# Protein naked cuticle homolog 2 (Nkd2) in Mus musculus

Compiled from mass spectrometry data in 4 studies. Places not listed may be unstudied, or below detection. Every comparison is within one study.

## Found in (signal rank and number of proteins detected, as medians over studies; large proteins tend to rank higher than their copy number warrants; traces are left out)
anterior presomitic mesoderm  no. 4300 of 7800 (1 study)
somites  no. 4400 of 7800 (1 study)
posterior presomitic mesoderm  no. 4600 of 7800 (1 study)

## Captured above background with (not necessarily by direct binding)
biotin-phenol proximity-labeled streptavidin pull-downs from AAV-infected primary mouse cortical neurons; APEX2-CDK3 proximity labeling vs control AAV: quantified only in APEX2-CDK3 (n=3)
biotinylated proteins captured from hippocampal CA1 of mice; PSD95-TurboID in stratum oriens vs control TurboID: quantified only in Stratum oriens (n=4)
biotinylated proteins captured from hippocampal CA1 pyramidal neurons of mice; PSD95 intrabody-TurboID vs control TurboID: quantified only in PSD95-TurboID (n=4)

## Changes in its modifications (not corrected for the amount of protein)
S353 phosphorylation (Q8VE28): mouse Ba/F3 pro-B cells expressing JAK2; JAK2 V617F vs wild-type JAK2, both untreated: 1.6× lower (n=4)